Title: Arabidopsis thaliana RPS20A (Small ribosomal subunit protein uS10z/uS10x)

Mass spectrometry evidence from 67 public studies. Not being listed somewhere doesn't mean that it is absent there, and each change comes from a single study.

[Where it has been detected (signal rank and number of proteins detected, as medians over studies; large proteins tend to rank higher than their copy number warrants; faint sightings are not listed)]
embryo | rank 19 of 1900 (1 study)
mature pollen | rank 61 of 3700 (1 study)
dry seed | rank 140 of 2800 (1 study)
shoot | rank 210 of 4400 (5 studies, 140 to 3500)
seed | rank 140 of 1400 (3 studies, 130 to 540)
cultured cells | rank 250 of 4700 (2 studies, 100 to 390)
whole plant | rank 260 of 4600 (5 studies, 130 to 600)
root | rank 370 of 5700 (6 studies, 95 to 1700)
seedling | rank 400 of 3800 (17 studies, middle half 200 to 470)
leaf | rank 310 of 2300 (16 studies, middle half 180 to 580)
leaf trichomes | rank 210 of 940 (1 study)
seedling (Arabidopsis thaliana with Actinacidiphila bryophytorum) | rank 370 of 2400 (1 study)
seedling (Arabidopsis thaliana with Actinacidiphila cocklensis) | rank 380 of 2400 (1 study)
rosette | rank 410 of 2500 (5 studies, 39 to 1700)
leaf epidermis (Arabidopsis thaliana with Fusarium graminearum) | rank 920 of 3600 (1 study)
leaf epidermis | rank 1200 of 3700 (1 study)

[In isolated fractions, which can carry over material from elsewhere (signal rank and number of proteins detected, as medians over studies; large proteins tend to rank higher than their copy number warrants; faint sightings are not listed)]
cell suspension culture, soluble fraction | rank 230 of 6000 (1 study)
leaf, membranes | rank 170 of 2600 (1 study)
inflorescence, nuclei-enriched extract | rank 260 of 3200 (1 study)
root, plasma membrane | rank 360 of 4800 (1 study)
hypocotyl, membranes | rank 260 of 910 (1 study)
cultured cells, clathrin-coated vesicles | rank 650 of 3400 (1 study)
cotyledon, soluble fraction | rank 520 of 1800 (1 study)
chloroplasts | rank 860 of 3700 (1 study)

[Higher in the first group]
8 h high light vs normal light [leaves of 5-week-old Arabidopsis thaliana Col-0 plants]: 1.5x (n=4)
90 min twilight vs 0 min twilight in wild type [rosettes of Arabidopsis thaliana Col-0 plants grown in 12 h light/12 h dark]: 1.7x (n=4)
48 h vs 26 h after imbibition [seeds of Arabidopsis thaliana Col-0]: 1.7x (n=3)

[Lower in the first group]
150 mM NaCl for 2 days vs untreated, in Col-0 [seedlings of Arabidopsis thaliana Col-0]: 1.5x (n=3)

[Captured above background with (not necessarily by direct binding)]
UV crosslinked vs non-crosslinked oligo(dT) capture [oligo(dT) RNA interactome capture pull-downs from leaves of mature Arabidopsis thaliana Col-0 plants]: quantified only in UV crosslinked (n=4)

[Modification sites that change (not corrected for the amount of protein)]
K35 ubiquitination (K-ε-GG) (P49200): dexamethasone (10 µM, 6 h, VND7 induction) vs mock, in VND7-VP16-GR line [10-day-old Arabidopsis thaliana seedlings]: 1.6x lower (n=4)